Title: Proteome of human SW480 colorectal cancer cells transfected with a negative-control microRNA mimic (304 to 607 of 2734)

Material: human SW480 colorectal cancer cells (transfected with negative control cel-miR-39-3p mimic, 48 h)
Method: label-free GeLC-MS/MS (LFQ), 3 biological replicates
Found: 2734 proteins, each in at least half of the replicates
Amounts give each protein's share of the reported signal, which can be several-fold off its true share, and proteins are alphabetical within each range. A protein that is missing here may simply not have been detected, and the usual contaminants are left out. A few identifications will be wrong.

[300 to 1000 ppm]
AARS1 (Alanine--tRNA ligase, cytoplasmic); ABCE1 (ATP-binding cassette sub-family E member 1); ACADVL (Very long-chain specific acyl-CoA dehydrogenase, mitochondrial); ACAT1 (Acetyl-CoA acetyltransferase, mitochondrial); ACTR3/ACTR3B/ACTR3C (Actin-related protein 3); AHSA1 (Activator of 90 kDa heat shock protein ATPase homolog 1); AIFM1 (Apoptosis-inducing factor 1, mitochondrial); AIMP1 (Aminoacyl tRNA synthase complex-interacting multifunctional protein 1); AK2 (Adenylate kinase 2, mitochondrial); ALDH18A1 (Delta-1-pyrroline-5-carboxylate synthase); ALYREF (THO complex subunit 4); ANP32A/ANP32D/ANP32CP (Acidic leucine-rich nuclear phosphoprotein 32 family member A); APEX1 (DNA repair nuclease/redox regulator APEX1); ARCN1 (Coatomer subunit delta); ARF1/ARF3 (ADP-ribosylation factor 1); ARPC1B (Actin-related protein 2/3 complex subunit 1B); ARPC2 (Actin-related protein 2/3 complex subunit 2); ATAD3A/ATAD3B (ATPase family AAA domain-containing protein 3A); ATP1B3 (Sodium/potassium-transporting ATPase subunit beta-3); ATP2A2/ATP2A1/ATP2A3 (Sarcoplasmic/endoplasmic reticulum calcium ATPase 2); ATP6V1A (V-type proton ATPase catalytic subunit A); CACYBP (Calcyclin-binding protein); CALM3/CALM2/CALM1 (Calmodulin-3); CAND1/CAND2 (Cullin-associated NEDD8-dissociated protein 1); CAP1/CAP2 (Adenylyl cyclase-associated protein 1); CAPRIN1 (Caprin-1); CAPZA1 (F-actin-capping protein subunit alpha-1).
CBR1 (Carbonyl reductase [NADPH] 1); CBX3 (Chromobox protein homolog 3); CD9 (CD9 antigen); CENPF (Centromere protein F); CHD4/CHD5/CHD3 (Chromodomain-helicase-DNA-binding protein 4); CHORDC1 (Cysteine and histidine-rich domain-containing protein 1); CLUH/PCDHAC2 (Clustered mitochondria protein homolog); CNN2 (Calponin-2); COPA (Coatomer subunit alpha); COPB1 (Coatomer subunit beta); COPB2 (Coatomer subunit beta'); CORO1C/CORO6 (Coronin-1C); CRABP2/CRABP1 (Cellular retinoic acid-binding protein 2); CSDE1 (Cold shock domain-containing protein E1); CTNNB1 (Catenin beta-1); CYB5B (Cytochrome b5 type B); CYCS (Cytochrome c); DLD (Dihydrolipoyl dehydrogenase, mitochondrial); DNAJA1 (DnaJ homolog subfamily A member 1); DSP (Desmoplakin); EFHD2/EFHD1 (EF-hand domain-containing protein D2); EFTUD2 (116 kDa U5 small nuclear ribonucleoprotein component); EIF2S2 (Eukaryotic translation initiation factor 2 subunit 2); EIF3D (Eukaryotic translation initiation factor 3 subunit D); EIF3F (Eukaryotic translation initiation factor 3 subunit F); EIF3G (Eukaryotic translation initiation factor 3 subunit G); EIF3I (Eukaryotic translation initiation factor 3 subunit I).
EIF3L (Eukaryotic translation initiation factor 3 subunit L); EIF4A3 (Eukaryotic initiation factor 4A-III); EIF4G2 (Eukaryotic translation initiation factor 4 gamma 2); EIF4H (Eukaryotic translation initiation factor 4H); EIF5B (Eukaryotic translation initiation factor 5B); ETFB (Electron transfer flavoprotein subunit beta); FEN1 (Flap endonuclease 1); FKBP3 (Peptidyl-prolyl cis-trans isomerase FKBP3); GCN1 (Stalled ribosome sensor GCN1); GFPT1/GFPT2 (Glutamine--fructose-6-phosphate aminotransferase [isomerizing] 1); GLRX3 (Glutaredoxin-3); GLS (Glutaminase kidney isoform, mitochondrial); GLUD1/GLUD2 (Glutamate dehydrogenase 1, mitochondrial); GMPS (GMP synthase [glutamine-hydrolyzing]); GOT1 (Aspartate aminotransferase, cytoplasmic); GSPT1 (Eukaryotic peptide chain release factor GTP-binding subunit ERF3A); GSTO1 (Glutathione S-transferase omega-1); GTF2I/GTF2IRD2/GTF2IRD2B (General transcription factor II-I); H1-2 (Histone H1.2); H2AC6/H2AC25/H2AC4/… (Histone H2A type 1-C); H2AZ2/H2AZ1 (Histone H2A.V); H2BC21 (Histone H2B type 2-E); HADHB (Trifunctional enzyme subunit beta, mitochondrial); HARS1 (Histidine--tRNA ligase, cytoplasmic); HDGF (Hepatoma-derived growth factor); HDLBP (Vigilin); HNRNPA0 (Heterogeneous nuclear ribonucleoprotein A0).
HNRNPH3 (Heterogeneous nuclear ribonucleoprotein H3); HNRNPR (Heterogeneous nuclear ribonucleoprotein R); HPRT1 (Hypoxanthine-guanine phosphoribosyltransferase); HSD17B10 (3-hydroxyacyl-CoA dehydrogenase type-2); HUWE1 (E3 ubiquitin-protein ligase HUWE1); IARS1 (Isoleucine--tRNA ligase, cytoplasmic); IDH1 (Isocitrate dehydrogenase [NADP] cytoplasmic); ILF2 (Interleukin enhancer-binding factor 2); IPO5 (Importin-5); KARS1 (Lysine--tRNA ligase); KHDRBS1/KHDRBS2 (KH domain-containing, RNA-binding, signal transduction-associated protein 1); KIF5B/KIF5C (Kinesin-1 heavy chain); LAP3 (Cytosol aminopeptidase); LIMA1 (LIM domain and actin-binding protein 1); LMNB2 (Lamin-B2); MARS1 (Methionine--tRNA ligase, cytoplasmic); MAT2A/MAT1A (S-adenosylmethionine synthase isoform type-2); MCM2 (DNA replication licensing factor MCM2); MCM3 (DNA replication licensing factor MCM3); MIF (Macrophage migration inhibitory factor); MYBBP1A (Myb-binding protein 1A); MYL6/MYL6B (Myosin light polypeptide 6); MYO1D (Unconventional myosin-Id); NAA15 (N-alpha-acetyltransferase 15, NatA auxiliary subunit); NACA (Nascent polypeptide-associated complex subunit alpha); NAP1L1 (Nucleosome assembly protein 1-like 1); NASP (Nuclear autoantigenic sperm protein).
NOLC1 (Nucleolar and coiled-body phosphoprotein 1); NOP2 (28S rRNA (cytosine(4447)-C(5))-methyltransferase); NOP56 (Nucleolar protein 56); NOP58 (Nucleolar protein 58); NPEPPS/NPEPPSL1 (Puromycin-sensitive aminopeptidase); NQO1 (NAD(P)H dehydrogenase [quinone] 1); NSFL1C (NSFL1 cofactor p47); NUMA1 (Nuclear mitotic apparatus protein 1); PABPC4/PABPC4L (Polyadenylate-binding protein 4); PAK2 (Serine/threonine-protein kinase PAK 2); PEBP1 (Phosphatidylethanolamine-binding protein 1); PGD (6-phosphogluconate dehydrogenase, decarboxylating); PHGDH (D-3-phosphoglycerate dehydrogenase); PNP (Purine nucleoside phosphorylase); PNPT1 (Polyribonucleotide nucleotidyltransferase 1, mitochondrial); PPM1G (Protein phosphatase 1G); PRDX3 (Thioredoxin-dependent peroxide reductase, mitochondrial); PRKCSH (Glucosidase 2 subunit beta); PRMT1/PRMT8 (Protein arginine N-methyltransferase 1); PRPF19 (Pre-mRNA-processing factor 19); PRPS1 (Ribose-phosphate pyrophosphokinase 1); PSAT1 (Phosphoserine aminotransferase); PSMA3 (Proteasome subunit alpha type-3); PSMA4 (Proteasome subunit alpha type-4); PSMA5 (Proteasome subunit alpha type-5); PSMA6 (Proteasome subunit alpha type-6); PSMB1 (Proteasome subunit beta type-1).
PSMB5 (Proteasome subunit beta type-5); PSMC5 (26S proteasome regulatory subunit 8); PSMC6 (26S proteasome regulatory subunit 10B); PSMD1 (26S proteasome non-ATPase regulatory subunit 1); PSMD3 (26S proteasome non-ATPase regulatory subunit 3); PSMD6 (26S proteasome non-ATPase regulatory subunit 6); PSMD7 (26S proteasome non-ATPase regulatory subunit 7); PSME1 (Proteasome activator complex subunit 1); PSME2 (Proteasome activator complex subunit 2); PTGES3 (Prostaglandin E synthase 3); RAB1B/RAB1C/RAB15 (Ras-related protein Rab-1B); RAB7A (Ras-related protein Rab-7a); RAC1 (Ras-related C3 botulinum toxin substrate 1); RALY (RNA-binding protein Raly); RANBP1 (Ran-specific GTPase-activating protein); RANBP2 (E3 SUMO-protein ligase RanBP2); RBM14 (RNA-binding protein 14); RHOA (Transforming protein RhoA); RNH1 (Ribonuclease inhibitor); RPL11 (Large ribosomal subunit protein uL5); RPL14 (Large ribosomal subunit protein eL14); RPL15 (Large ribosomal subunit protein eL15); RPL19 (Large ribosomal subunit protein eL19); RPL21 (Large ribosomal subunit protein eL21); RPL23 (Large ribosomal subunit protein uL14); RPL26 (Large ribosomal subunit protein uL24); RPL27A (Large ribosomal subunit protein uL15).
RPL31 (Large ribosomal subunit protein eL31); RPL32 (Large ribosomal subunit protein eL32); RPL36 (Large ribosomal subunit protein eL36); RPL38 (Large ribosomal subunit protein eL38); RPL9 (Large ribosomal subunit protein uL6); RPS10/RPS10P5 (Small ribosomal subunit protein eS10); RPS15A (Small ribosomal subunit protein uS8); RPS17 (Small ribosomal subunit protein eS17); RPS27 (Small ribosomal subunit protein eS27); RRBP1 (Ribosome-binding protein 1); RSL1D1 (Ribosomal L1 domain-containing protein 1); RTCB (RNA-splicing ligase RtcB homolog); RUVBL1 (RuvB-like 1); S100A10 (Protein S100-A10); SARS1 (Serine--tRNA ligase, cytoplasmic); SEPTIN9 (Septin-9); SF3A1 (Splicing factor 3A subunit 1); SF3B3 (Splicing factor 3B subunit 3); SLC25A3 (Solute carrier family 25 member 3); SLC2A3/SLC2A14 (Solute carrier family 2, facilitated glucose transporter member 3); SLC7A5/SLC7A7 (Large neutral amino acids transporter small subunit 1); SMARCA5 (SWI/SNF-related matrix-associated actin-dependent regulator of chromatin subfamily A member 5); SNRNP70 (U1 small nuclear ribonucleoprotein 70 kDa); SORD (Sorbitol dehydrogenase); SRSF1 (Serine/arginine-rich splicing factor 1); SRSF3 (Serine/arginine-rich splicing factor 3); SRSF6 (Serine/arginine-rich splicing factor 6).
SRSF7 (Serine/arginine-rich splicing factor 7); ST13/ST13P5/ST13P4 (Hsc70-interacting protein); STAU1 (Double-stranded RNA-binding protein Staufen homolog 1); STOML2 (Stomatin-like protein 2, mitochondrial); STRAP (Serine-threonine kinase receptor-associated protein); SUGT1 (Protein SGT1 homolog); SYK (Tyrosine-protein kinase SYK); TAGLN2/TAGLN3 (Transgelin-2); TARS1 (Threonine--tRNA ligase 1, cytoplasmic); TCOF1 (Treacle protein); THRAP3 (Thyroid hormone receptor-associated protein 3); TMPO (Lamina-associated polypeptide 2, isoform alpha); TNPO1 (Transportin-1); TPR (Nucleoprotein TPR); TUBB8 (Tubulin beta-8 chain); TXN (Thioredoxin); TXNDC5 (Thioredoxin domain-containing protein 5); UGDH (UDP-glucose 6-dehydrogenase); UGP2 (UTP--glucose-1-phosphate uridylyltransferase); UPF1 (Regulator of nonsense transcripts 1); UQCRC1 (Cytochrome b-c1 complex subunit 1, mitochondrial); USP5 (Ubiquitin carboxyl-terminal hydrolase 5); VARS1 (Valine--tRNA ligase); VCL (Vinculin); VIL1 (Villin-1); WARS1 (Tryptophan--tRNA ligase, cytoplasmic); XPO1 (Exportin-1).
XRN2 (5'-3' exoribonuclease 2); YARS1 (Tyrosine--tRNA ligase, cytoplasmic); YWHAG (14-3-3 protein gamma).

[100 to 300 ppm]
API5 (Apoptosis inhibitor 5); APMAP (Adipocyte plasma membrane-associated protein); BCAP31 (B-cell receptor-associated protein 31); BCLAF1 (Bcl-2-associated transcription factor 1); BUB3 (Mitotic checkpoint protein BUB3); C1QBP (Complement component 1 Q subcomponent-binding protein, mitochondrial); CAPN1 (Calpain-1 catalytic subunit); CAPZB (F-actin-capping protein subunit beta); CDK1 (Cyclin-dependent kinase 1); CHCHD3 (MICOS complex subunit MIC19); COPG1 (Coatomer subunit gamma-1); COX4I1 (Cytochrome c oxidase subunit 4 isoform 1, mitochondrial).
CPNE3/CPNE8/CPNE5/… (Copine-3); CSNK2A1/CSNK2A3 (Casein kinase II subunit alpha); CTNNA1/CTNNA2 (Catenin alpha-1); DCAF1 (DDB1- and CUL4-associated factor 1); DDOST (Dolichyl-diphosphooligosaccharide--protein glycosyltransferase 48 kDa subunit); DDX46 (Probable ATP-dependent RNA helicase DDX46); DKC1 (H/ACA ribonucleoprotein complex subunit DKC1); DNM1L (Dynamin-1-like protein); DPP3 (Dipeptidyl peptidase 3); DUT (Deoxyuridine 5'-triphosphate nucleotidohydrolase, mitochondrial); EIF1AX (Eukaryotic translation initiation factor 1A, X-chromosomal); EIF3E (Eukaryotic translation initiation factor 3 subunit E).
EIF3M (Eukaryotic translation initiation factor 3 subunit M); EIF5 (Eukaryotic translation initiation factor 5); EIF6 (Eukaryotic translation initiation factor 6); ELAVL1/ELAVL2/ELAVL4 (ELAV-like protein 1); ESYT1 (Extended synaptotagmin-1); ETF1 (Eukaryotic peptide chain release factor subunit 1); FARSB (Phenylalanine--tRNA ligase beta subunit); FUBP3 (Far upstream element-binding protein 3); FXR1 (RNA-binding protein FXR1); GLOD4 (Glyoxalase domain-containing protein 4); GRPEL1 (GrpE protein homolog 1, mitochondrial); GSN (Gelsolin).
HK1/HKDC1 (Hexokinase-1); HK2/HK3/HKDC1 (Hexokinase-2); HMGA1 (High mobility group protein HMG-I/HMG-Y); IDH3A (Isocitrate dehydrogenase [NAD] subunit alpha, mitochondrial); KTN1 (Kinectin); LONP1 (Lon protease homolog, mitochondrial); LUC7L2 (Putative RNA-binding protein Luc7-like 2); MAP1B/MAP1A (Microtubule-associated protein 1B); MCM5 (DNA replication licensing factor MCM5); METAP2 (Methionine aminopeptidase 2); MYO1C (Unconventional myosin-Ic); NDRG1 (Protein NDRG1).
NSUN2 (RNA cytosine C(5)-methyltransferase NSUN2); OSBP (Oxysterol-binding protein 1); PDLIM7 (PDZ and LIM domain protein 7); PFAS (Phosphoribosylformylglycinamidine synthase); PFKP (ATP-dependent 6-phosphofructokinase, platelet type); POR (NADPH--cytochrome P450 reductase); PPFIBP1/PPFIBP2 (Liprin-beta-1); PRMT5 (Protein arginine N-methyltransferase 5); PSMD12 (26S proteasome non-ATPase regulatory subunit 12); PSMD13 (26S proteasome non-ATPase regulatory subunit 13); PSMD4 (26S proteasome non-ATPase regulatory subunit 4); QARS1 (Glutamine--tRNA ligase).
RAB6A/RAB6B/RAB6C (Ras-related protein Rab-6A); RAD23B (UV excision repair protein RAD23 homolog B); RBBP4 (Histone-binding protein RBBP4); RCC1 (Regulator of chromosome condensation); RCC2 (Protein RCC2); RPL24 (Large ribosomal subunit protein eL24); RPL28 (Large ribosomal subunit protein eL28); RPL30 (Large ribosomal subunit protein eL30); RPS26P11/RPS26 (Putative ribosomal protein eS26-like); RPS29 (Small ribosomal subunit protein uS14); SAFB (Scaffold attachment factor B1); SEPTIN2 (Septin-2).
SMC2 (Structural maintenance of chromosomes protein 2); SNRPD2 (Small nuclear ribonucleoprotein Sm D2); SRRM2 (Serine/arginine repetitive matrix protein 2); TGM2 (Protein-glutamine gamma-glutamyltransferase 2); TJP1 (Tight junction protein 1); TOP2A (DNA topoisomerase 2-alpha); TRA2B (Transformer-2 protein homolog beta); TTLL12 (Tubulin--tyrosine ligase-like protein 12); TUBB3 (Tubulin beta-3 chain); UBE2N/UBE2NL (Ubiquitin-conjugating enzyme E2 N); UQCRC2 (Cytochrome b-c1 complex subunit 2, mitochondrial); USP14 (Ubiquitin carboxyl-terminal hydrolase 14).
YWHAH (14-3-3 protein eta).